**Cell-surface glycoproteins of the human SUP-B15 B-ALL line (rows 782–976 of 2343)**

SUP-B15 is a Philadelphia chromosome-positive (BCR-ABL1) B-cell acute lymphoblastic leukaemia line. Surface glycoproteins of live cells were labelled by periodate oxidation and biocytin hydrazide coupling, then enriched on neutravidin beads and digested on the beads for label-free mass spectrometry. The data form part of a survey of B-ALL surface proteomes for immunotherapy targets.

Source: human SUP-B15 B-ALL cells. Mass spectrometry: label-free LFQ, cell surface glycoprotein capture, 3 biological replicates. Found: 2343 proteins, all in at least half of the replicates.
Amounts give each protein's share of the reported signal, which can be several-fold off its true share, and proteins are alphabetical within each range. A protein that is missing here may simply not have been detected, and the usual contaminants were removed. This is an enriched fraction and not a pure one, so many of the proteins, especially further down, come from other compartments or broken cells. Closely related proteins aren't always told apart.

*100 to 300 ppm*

| symbol | accession | description | usual location |
| --- | --- | --- | --- |
| AP2B1 | P63010 | AP-2 complex subunit beta | cell membrane and membrane |
| CALM1 | P62158 | Calmodulin |  |
| M6PR | P20645 | Cation-dependent mannose-6-phosphate receptor | lysosome |
| MGRN1 | O60291 | E3 ubiquitin-protein ligase MGRN1 | early endosome and cytoplasm |
| SF3B2 | Q13435 | Splicing factor 3B subunit 2 | nucleus |

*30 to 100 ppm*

| gene | protein id | description | usual location |
| --- | --- | --- | --- |
| ABCC5 | O15440 | ATP-binding cassette sub-family C member 5 | basolateral cell membrane and Golgi |
| ABI1 | Q8IZP0 | Abl interactor 1 | cytoplasm and nucleus |
| ACADVL | P49748 | Very long-chain specific acyl-CoA dehydrogenase, mitochondrial | mitochondrion |
| ACIN1 | Q9UKV3 | Apoptotic chromatin condensation inducer in the nucleus | nucleus and nucleoplasm |
| ADAM22 | Q9P0K1 | Disintegrin and metalloproteinase domain-containing protein 22 | cell membrane and cell projection |
| ANXA11 | P50995 | Annexin A11 | cytoplasm and melanosome |
| AP2A1 | O95782 | AP-2 complex subunit alpha-1 | cell membrane and membrane |
| APOOL | Q6UXV4 | MICOS complex subunit MIC27 | mitochondrion |
| APP | P05067 | Amyloid-beta precursor protein | cell membrane and membrane |
| ARHGEF1 | Q92888 | Rho guanine nucleotide exchange factor 1 | cytoplasm and membrane |
| ATP5PD | O75947 | ATP synthase peripheral stalk subunit d, mitochondrial | mitochondrion |
| BCAP31 | P51572 | B-cell receptor-associated protein 31 | endoplasmic reticulum |
| BCLAF1 | Q9NYF8 | Bcl-2-associated transcription factor 1 | cytoplasm and nucleus |
| BUB3 | O43684 | Mitotic checkpoint protein BUB3 | nucleus and chromosome |
| CAPN1 | P07384 | Calpain-1 catalytic subunit | cytoplasm and cell membrane |
| CAPZA1 | P52907 | F-actin-capping protein subunit alpha-1 | cytoplasm and cytoskeleton |
| CAPZB | P47756 | F-actin-capping protein subunit beta | cytoplasm and cytoskeleton |
| CBX3 | Q13185 | Chromobox protein homolog 3 | nucleus |
| CD82 | P27701 | CD82 antigen | cell membrane and cytoplasmic vesicle |
| CD96 | P40200 | T-cell surface protein tactile | membrane |
| CDC5L | Q99459 | Cell division cycle 5-like protein | nucleus and cytoplasm |
| CDK5 | Q00535 | Cyclin-dependent kinase 5 | cytoplasm and nucleus |
| CEBPZ | Q03701 | CCAAT/enhancer-binding protein zeta | nucleus |
| CEMIP2 | Q9UHN6 | Cell surface hyaluronidase CEMIP2 | cell membrane |
| CERS6 | Q6ZMG9 | Ceramide synthase 6 | endoplasmic reticulum |
| CLEC11A | Q9Y240 | C-type lectin domain family 11 member A | cytoplasm and secreted |
| CNOT1 | A5YKK6 | CCR4-NOT transcription complex subunit 1 | cytoplasm and p-body |
| CNP | P09543 | 2',3'-cyclic-nucleotide 3'-phosphodiesterase | membrane and melanosome |
| CNPY3 | Q9BT09 | Protein canopy homolog 3 | endoplasmic reticulum |
| COX5B | P10606 | Cytochrome c oxidase subunit 5B, mitochondrial | mitochondrion |
| COX6A1 | P12074 | Cytochrome c oxidase subunit 6A1, mitochondrial | mitochondrion |
| CPD | O75976 | Carboxypeptidase D | cell membrane |
| CSNK2A3/CSNK2A1 | Q8NEV1 | Casein kinase II subunit alpha 3 |  |
| CYB5R3 | P00387 | NADH-cytochrome b5 reductase 3 | endoplasmic reticulum and mitochondrion |
| DCTN1 | Q14203 | Dynactin subunit 1 | cytoplasm and cytoskeleton |
| DDX1 | Q92499 | ATP-dependent RNA helicase DDX1 | nucleus and cytoplasm |
| DDX18 | Q9NVP1 | ATP-dependent RNA helicase DDX18 | nucleus and nucleolus |
| DIP2B | Q9P265 | Disco-interacting protein 2 homolog B | cell projection and dendrite |
| DNAJA2 | O60884 | DnaJ homolog subfamily A member 2 | membrane |
| DNAJC13 | O75165 | DnaJ homolog subfamily C member 13 | early endosome and early endosome membrane |
| DNM2 | P50570 | Dynamin-2 | cytoplasm and cytoskeleton |
| DNMT1 | P26358 | DNA (cytosine-5)-methyltransferase 1 | nucleus |
| DNTT | P04053 | DNA nucleotidylexotransferase | nucleus |
| DPM1 | O60762 | Dolichol-phosphate mannosyltransferase subunit 1 | endoplasmic reticulum |
| EBF1/EBF3 | Q9UH73 | Transcription factor COE1 | nucleus |
| ECHS1 | P30084 | Enoyl-CoA hydratase, mitochondrial | mitochondrion |
| ECPAS | Q5VYK3 | Proteasome adapter and scaffold protein ECM29 | endoplasmic reticulum and endosome |
| EFR3A | Q14156 | Protein EFR3 homolog A | cell membrane and cytoplasm |
| EIF3D | O15371 | Eukaryotic translation initiation factor 3 subunit D | cytoplasm |
| EIF3F | O00303 | Eukaryotic translation initiation factor 3 subunit F | cytoplasm |
| EIF3I | Q13347 | Eukaryotic translation initiation factor 3 subunit I | cytoplasm |
| EIF4A3 | P38919 | Eukaryotic initiation factor 4A-III | nucleus and cytoplasm |
| EIF5A/EIF5A2/EIF5AL1 | P63241 | Eukaryotic translation initiation factor 5A-1 | cytoplasm and nucleus |
| ERGIC3 | Q9Y282 | Endoplasmic reticulum-Golgi intermediate compartment protein 3 | endoplasmic reticulum and Golgi |
| ERLIN2 | O94905 | Erlin-2 | endoplasmic reticulum |
| ERP44 | Q9BS26 | Endoplasmic reticulum resident protein 44 | endoplasmic reticulum |
| ETFA | P13804 | Electron transfer flavoprotein subunit alpha, mitochondrial | mitochondrion |
| FADS2 | O95864 | Acyl-CoA 6-desaturase | endoplasmic reticulum |
| FAM120A | Q9NZB2 | Constitutive coactivator of PPAR-gamma-like protein 1 | cytoplasm and cell membrane |
| FAS | P25445 | Tumor necrosis factor receptor superfamily member 6 | cell membrane and membrane raft |
| FERMT3 | Q86UX7 | Fermitin family homolog 3 | cell projection and podosome |
| FN1 | P02751 | Fibronectin | secreted and extracellular space |
| GALK1 | P51570 | Galactokinase |  |
| GAR1 | Q9NY12 | H/ACA ribonucleoprotein complex subunit 1 | nucleus and nucleolus |
| GATAD2B | Q8WXI9 | Transcriptional repressor p66-beta | nucleus and chromosome |
| GLYR1 | Q49A26 | Cytokine-like nuclear factor N-PAC | nucleus and chromosome |
| GNAI1 | P63096 | Guanine nucleotide-binding protein G(i) subunit alpha-1 | nucleus and cytoplasm |
| GNAS | P63092 | Guanine nucleotide-binding protein G(s) subunit alpha isoforms short | cell membrane |
| GNB2 | P62879 | Guanine nucleotide-binding protein G(I)/G(S)/G(T) subunit beta-2 | cytoplasm and perinuclear region |
| GNL2 | Q13823 | Nucleolar GTP-binding protein 2 | nucleus and nucleolus |
| GOLM2 | Q6P4E1 | Protein GOLM2 | membrane |
| GPD2 | P43304 | Glycerol-3-phosphate dehydrogenase, mitochondrial | mitochondrion |
| GRB2 | P62993 | Growth factor receptor-bound protein 2 | nucleus and cytoplasm |
| HACD3 | Q9P035 | Very-long-chain (3R)-3-hydroxyacyl-CoA dehydratase 3 | endoplasmic reticulum |
| HADH | Q16836 | Hydroxyacyl-coenzyme A dehydrogenase, mitochondrial | mitochondrion |
| HDAC2 | Q92769 | Histone deacetylase 2 | nucleus and cytoplasm |
| HEATR1 | Q9H583 | HEAT repeat-containing protein 1 | nucleus and nucleolus |
| HLA-F | P30511 | HLA class I histocompatibility antigen, alpha chain F | cell membrane and early endosome membrane |
| HSP90AB2P | Q58FF8 | Putative heat shock protein HSP 90-beta 2 | cytoplasm |
| IFNAR1 | P17181 | Interferon alpha/beta receptor 1 | cell membrane and late endosome |
| IGF2BP3 | O00425 | Insulin-like growth factor 2 mRNA-binding protein 3 | nucleus and cytoplasm |
| IKZF2 | Q9UKS7 | Zinc finger protein Helios | nucleus |
| IL10RB | Q08334 | Interleukin-10 receptor subunit beta | membrane |
| IL6ST | P40189 | Interleukin-6 receptor subunit beta | cell membrane and secreted |
| IPO5 | O00410 | Importin-5 | cytoplasm and nucleus |
| ITGB5 | P18084 | Integrin beta-5 | cell membrane |
| KIAA2013 | Q8IYS2 | Uncharacterized protein KIAA2013 | membrane |
| KIRREL1 | Q96J84 | Kin of IRRE-like protein 1 | cell membrane |
| LDHA | P00338 | L-lactate dehydrogenase A chain | cytoplasm |
| LDHB | P07195 | L-lactate dehydrogenase B chain | cytoplasm and mitochondrion |
| LETM1 | O95202 | Mitochondrial proton/calcium exchanger protein | mitochondrion |
| LMNB2 | Q03252 | Lamin-B2 | nucleus |
| LUC7L3 | O95232 | Luc7-like protein 3 | nucleus |
| LYN | P07948 | Tyrosine-protein kinase Lyn | cell membrane and nucleus |
| MAP2K2 | P36507 | Dual specificity mitogen-activated protein kinase kinase 2 | cytoplasm and membrane |
| ME2 | P23368 | NAD-dependent malic enzyme, mitochondrial | mitochondrion |
| MESD | Q14696 | LRP chaperone MESD | endoplasmic reticulum |
| MGAT2 | Q10469 | Alpha-1,6-mannosyl-glycoprotein 2-beta-N-acetylglucosaminyltransferase | Golgi |
| MIA3 | Q5JRA6 | Transport and Golgi organization protein 1 homolog | endoplasmic reticulum |
| MRC1 | P22897 | Macrophage mannose receptor 1 | endosome membrane and cell membrane |
| MRPS5 | P82675 | Small ribosomal subunit protein uS5m | mitochondrion |
| MSH2 | P43246 | DNA mismatch repair protein Msh2 | nucleus and chromosome |
| MTDH | Q86UE4 | Protein LYRIC | endoplasmic reticulum and nucleus |
| MTHFD1 | P11586 | C-1-tetrahydrofolate synthase, cytoplasmic | cytoplasm |
| MTHFD1L | Q6UB35 | Monofunctional C1-tetrahydrofolate synthase, mitochondrial | mitochondrion |
| MYO9B | Q13459 | Unconventional myosin-IXb | cytoplasm and cell cortex |
| NASP | P49321 | Nuclear autoantigenic sperm protein | cytoplasm and nucleus |
| NCAPD2 | Q15021 | Condensin complex subunit 1 | nucleus and cytoplasm |
| NDUFA10 | O95299 | NADH dehydrogenase [ubiquinone] 1 alpha subcomplex subunit 10, mitochondrial | mitochondrion |
| NDUFB10 | O96000 | NADH dehydrogenase [ubiquinone] 1 beta subcomplex subunit 10 | mitochondrion |
| NDUFB11 | Q9NX14 | NADH dehydrogenase [ubiquinone] 1 beta subcomplex subunit 11, mitochondrial | mitochondrion |
| NOC3L | Q8WTT2 | Nucleolar complex protein 3 homolog | nucleus and nucleolus |
| NPEPPS | P55786 | Puromycin-sensitive aminopeptidase | cytoplasm and cytosol |
| NUP107 | P57740 | Nuclear pore complex protein Nup107 | nucleus and nuclear pore complex |
| OAS2 | P29728 | 2'-5'-oligoadenylate synthase 2 | cytoplasm and perinuclear region |
| OSBPL8 | Q9BZF1 | Oxysterol-binding protein-related protein 8 | endoplasmic reticulum and nucleus |
| PA2G4 | Q9UQ80 | Proliferation-associated protein 2G4 | cytoplasm and nucleus |
| PBRM1 | Q86U86 | Protein polybromo-1 | nucleus |
| PDHA1 | P08559 | Pyruvate dehydrogenase E1 component subunit alpha, somatic form, mitochondrial | mitochondrion |
| PHF6 | Q8IWS0 | PHD finger protein 6 | nucleus and nucleolus |
| POGLUT3 | Q7Z4H8 | Protein O-glucosyltransferase 3 | endoplasmic reticulum |
| PPIB | P23284 | Peptidyl-prolyl cis-trans isomerase B | virion and endoplasmic reticulum |
| PPM1F | P49593 | Protein phosphatase 1F |  |
| PPP2R2A | P63151 | Serine/threonine-protein phosphatase 2A 55 kDa regulatory subunit B alpha isoform |  |
| PRMT1 | Q99873 | Protein arginine N-methyltransferase 1 | nucleus and nucleoplasm |
| PRP4K | Q13523 | Serine/threonine-protein kinase PRP4 homolog | nucleus and chromosome |
| PSMC3 | P17980 | 26S proteasome regulatory subunit 6A | cytoplasm and nucleus |
| PSMC4 | P43686 | 26S proteasome regulatory subunit 6B | cytoplasm and nucleus |
| PSME2 | Q9UL46 | Proteasome activator complex subunit 2 |  |
| PTGER4 | P35408 | Prostaglandin E2 receptor EP4 subtype | cell membrane |
| PTPN14 | Q15678 | Tyrosine-protein phosphatase non-receptor type 14 | cytoplasm and cytoskeleton |
| QARS1 | P47897 | Glutamine--tRNA ligase | cytoplasm and cytosol |
| RAB11B/RAB11A | Q15907 | Ras-related protein Rab-11B | recycling endosome membrane and cytoplasmic vesicle |
| RAB2A | P61019 | Ras-related protein Rab-2A | endoplasmic reticulum and melanosome |
| RARS1 | P54136 | Arginine--tRNA ligase, cytoplasmic | cytoplasm and cytosol |
| RB1 | P06400 | Retinoblastoma-associated protein | nucleus and cytoplasm |
| RHOA | P61586 | Transforming protein RhoA | cell membrane and cytoplasm |
| RHOG | P84095 | Rho-related GTP-binding protein RhoG | cell membrane |
| RNF130 | Q86XS8 | E3 ubiquitin-protein ligase RNF130 | membrane and cytoplasm |
| RPL36 | Q9Y3U8 | Large ribosomal subunit protein eL36 | cytoplasm and cytosol |
| RPL36AL | Q969Q0 | Ribosomal protein eL42-like | cytoplasm |
| RPS25 | P62851 | Small ribosomal subunit protein eS25 | cytoplasm |
| RPS5 | P46782 | Small ribosomal subunit protein uS7 | cytoplasm and nucleus |
| RRP12 | Q5JTH9 | RRP12-like protein | nucleus and nucleolus |
| RRP1B | Q14684 | Ribosomal RNA processing protein 1 homolog B | nucleus and nucleolus |
| RSL1D1 | O76021 | Ribosomal L1 domain-containing protein 1 | nucleus and nucleolus |
| RTCB | Q9Y3I0 | RNA-splicing ligase RtcB homolog | nucleus and cytoplasm |
| RUNX1 | Q01196 | Runt-related transcription factor 1 | nucleus |
| S100A9 | P06702 | Protein S100-A9 | secreted and cytoplasm |
| SDCBP | O00560 | Syntenin-1 | cell junction and focal adhesion |
| SDHA | P31040 | Succinate dehydrogenase [ubiquinone] flavoprotein subunit, mitochondrial | mitochondrion |
| SF3A1 | Q15459 | Splicing factor 3A subunit 1 | nucleus |
| SF3A3 | Q12874 | Splicing factor 3A subunit 3 | nucleus |
| SFXN3 | Q9BWM7 | Sideroflexin-3 | mitochondrion |
| SLC26A2 | P50443 | Sulfate transporter | cell membrane and apical cell membrane |
| SLC5A3 | P53794 | Sodium/myo-inositol cotransporter | apical cell membrane and basolateral cell membrane |
| SMARCD2 | Q92925 | SWI/SNF-related matrix-associated actin-dependent regulator of chromatin subfamily D member 2 | nucleus |
| SMCHD1 | A6NHR9 | Structural maintenance of chromosomes flexible hinge domain-containing protein 1 | chromosome |
| SNRPB/SNRPN | P14678 | Small nuclear ribonucleoprotein-associated proteins B and B' | cytoplasm and cytosol |
| SPPL2B | Q8TCT7 | Signal peptide peptidase-like 2B | cell membrane and Golgi |
| SRP72 | O76094 | Signal recognition particle subunit SRP72 | cytoplasm and endoplasmic reticulum |
| SRSF3 | P84103 | Serine/arginine-rich splicing factor 3 | nucleus and cytoplasm |
| SRSF7 | Q16629 | Serine/arginine-rich splicing factor 7 | nucleus and cytoplasm |
| ST3GAL1 | Q11201 | CMP-N-acetylneuraminate-beta-galactosamide-alpha-2,3-sialyltransferase 1 | Golgi and secreted |
| STAT1 | P42224 | Signal transducer and activator of transcription 1-alpha/beta | cytoplasm and nucleus |
| STK10 | O94804 | Serine/threonine-protein kinase 10 | cell membrane |
| STXBP3 | O00186 | Syntaxin-binding protein 3 | cytoplasm and cytosol |
| SURF4 | O15260 | Surfeit locus protein 4 | endoplasmic reticulum and Golgi |
| SV2A | Q7L0J3 | Synaptic vesicle glycoprotein 2A | presynapse and cytoplasmic vesicle |
| SYT1 | P21579 | Synaptotagmin-1 | cytoplasmic vesicle and secretory vesicle membrane |
| TARS1 | P26639 | Threonine--tRNA ligase 1, cytoplasmic | cytoplasm |
| TGFBR2 | P37173 | TGF-beta receptor type-2 | cell membrane and membrane raft |
| THOC2 | Q8NI27 | THO complex subunit 2 | nucleus and cytoplasm |
| TIMM44 | O43615 | Mitochondrial import inner membrane translocase subunit TIM44 | mitochondrion |
| TMED2 | Q15363 | Transmembrane emp24 domain-containing protein 2 | cytoplasmic vesicle membrane and cytoplasmic vesicle |
| TMED4 | Q7Z7H5 | Transmembrane emp24 domain-containing protein 4 | endoplasmic reticulum |
| TMEM43 | Q9BTV4 | Transmembrane protein 43 | endoplasmic reticulum and nucleus |
| TMEM87A | Q8NBN3 | Transmembrane protein 87A | cell membrane and Golgi |
| TNPO1 | Q92973 | Transportin-1 | cytoplasm and nucleus |
| TOR1AIP1 | Q5JTV8 | Torsin-1A-interacting protein 1 | nucleus |
| TRAM1 | Q15629 | Translocating chain-associated membrane protein 1 | endoplasmic reticulum |
| TUBA4A | P68366 | Tubulin alpha-4A chain | cytoplasm and cytoskeleton |
| U2AF2 | P26368 | Splicing factor U2AF 65 kDa subunit | nucleus |
| UFL1 | O94874 | E3 UFM1-protein ligase 1 | endoplasmic reticulum and cytoplasm |
| UNC5B | Q8IZJ1 | Netrin receptor UNC5B | cell membrane and membrane raft |
| UQCRFS1/UQCRFS1P1 | P47985 | Cytochrome b-c1 complex subunit Rieske, mitochondrial | mitochondrion |
| USP7 | Q93009 | Ubiquitin carboxyl-terminal hydrolase 7 | nucleus and cytoplasm |
| VPREB1 | P12018 | Immunoglobulin iota chain | endoplasmic reticulum |
| WASF2 | Q9Y6W5 | Actin-binding protein WASF2 | cytoplasm and cytoskeleton |
| ZNF326 | Q5BKZ1 | DBIRD complex subunit ZNF326 | nucleus |